# Pcdhga4 – Protocadherin gamma-A4 in Mus musculus [Q91XY4]

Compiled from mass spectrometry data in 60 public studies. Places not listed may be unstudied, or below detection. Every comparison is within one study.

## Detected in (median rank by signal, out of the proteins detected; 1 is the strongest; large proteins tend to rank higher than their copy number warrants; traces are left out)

Hepa 1-6 cells; rank 1500 of 7800 (1 study)
frontal cortex; rank 1400 of 4200 (1 study)
lymph node fibroblastic reticular cells; rank 1100 of 2800 (1 study)
cerebrospinal fluid; rank 980 of 1900 (1 study)
cerebral cortex; rank 2100 of 5400 (4 studies, 1700 to 4700)
retina; rank 3000 of 7300 (3 studies, 2900 to 4700)
corpus callosum; rank 2400 of 4500 (1 study)
brain; rank 2700 of 5800 (8 studies, middle half 2400 to 3300)
cortical neurons; rank 2700 of 5400 (3 studies, 2200 to 3100)
cortico-hippocampal neurons; rank 2200 of 3800 (1 study)
brain endothelial cells; rank 2500 of 4300 (1 study)
striatum; rank 3300 of 7200 (2 studies, 2600 to 4000)
hippocampus; rank 2700 of 4900 (7 studies, 1100 to 4500)
cardiac outflow tract; rank 3400 of 6200 (1 study)
embryonic fibroblasts; rank 3700 of 6700 (7 studies, 1800 to 4300)
tenocytes; rank 3800 of 6200 (1 study)
NIH-3T3 cells; rank 3800 of 6200 (2 studies, 3200 to 4500)
ovary; rank 4600 of 7900 (1 study)
primary neurons; rank 5200 of 9200 (1 study)
lung; rank 6100 of 9400 (2 studies, 5400 to 6800)

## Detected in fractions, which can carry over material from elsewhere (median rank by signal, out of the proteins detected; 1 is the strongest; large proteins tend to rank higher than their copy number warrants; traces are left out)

striatum synaptosomes, synaptosomes; rank 410 of 2500 (1 study)
GT1-7 cells, light organelle pellet; rank 850 of 3500 (1 study)

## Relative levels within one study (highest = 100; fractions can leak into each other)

dorsal spinal cord 100, dorsal root ganglion 4, sciatic nerve 3, paw skin 3
fractions of neural stem cells: nucleus 100, whole 74, cytosol 42
fractions of 4T1 cells: small extracellular vesicles 100, large extracellular vesicles 1

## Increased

IL-4 vs untreated — cultured primary mouse mast cells — quantified only in IL-4 (n=4)
IgE and IL-4 vs untreated — cultured primary mouse mast cells — quantified only in IgE + IL-4 (n=4)
IL-4 and IL-33 vs untreated — cultured primary mouse mast cells — quantified only in IL-4 + IL-33 (n=4)
IgE, IL-4 and IL-33 vs untreated — cultured primary mouse mast cells — quantified only in IgE + IL-4 + IL-33 (n=4)
osmotic stress (sucrose 450 mosm/L, 24 h) vs control medium, both mock transfected — mouse embryonic fibroblast (MEF) cells — 2.8× (n=5)
osmotic stress (sucrose 450 mosm/L, 24 h) vs control medium, both Bpgm knockdown — mouse embryonic fibroblast (MEF) cells — 2× (n=5)
valinomycin vs vehicle — mouse NIH-3T3 fibroblasts — quantified only in Valinomycin (n=3)
Pkp2 conditional knockout vs control — right ventricle of mice — 2.1× (n=5)

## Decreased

oxaliplatin (50 uM, 48 h) vs vehicle — cultured dorsal root ganglion explants of adult wild-type mice — 2.4× (n=4)
oxaliplatin (25 uM, 48 h) vs vehicle — cultured dorsal root ganglion explants of adult wild-type mice — 2× (n=4)
day 3 vs day 0 of reprogramming, CYLD-deficient — mouse embryonic fibroblasts and early iPSC colonies during reprogramming with Yamanaka factors — 2× (n=3)

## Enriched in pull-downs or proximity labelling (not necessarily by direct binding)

anti-IgLON5 antibody-induced IgLON5 cluster proximity labeling vs control IgG labeling — primary hippocampal neurons from wild-type neonatal mice cultured to DIV12, biotinylated by antibody-guided proximity labeling — quantified only in anti-IgLON5 (n=4)
TMEM192-3xHA anti-HA LysoIP vs untagged background, cells without human APOE — anti-HA lysosome immunoprecipitates from mouse Neuro-2a neuroblastoma cells — 7.3× (n=3)
TMEM192-3xHA anti-HA LysoIP vs untagged background, cells expressing human APOE3 — anti-HA lysosome immunoprecipitates from mouse Neuro-2a neuroblastoma cells — 15× (n=3)
TMEM192-3xHA anti-HA LysoIP vs untagged background, cells expressing human APOE4 — anti-HA lysosome immunoprecipitates from mouse Neuro-2a neuroblastoma cells — 8.9× (n=3)

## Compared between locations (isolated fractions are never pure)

dorsal spinal cord vs dorsal root ganglia — Mus musculus — 23× higher (n=6)
nucleus vs cytosol — mouse neural stem cells — 2.3× higher (n=4)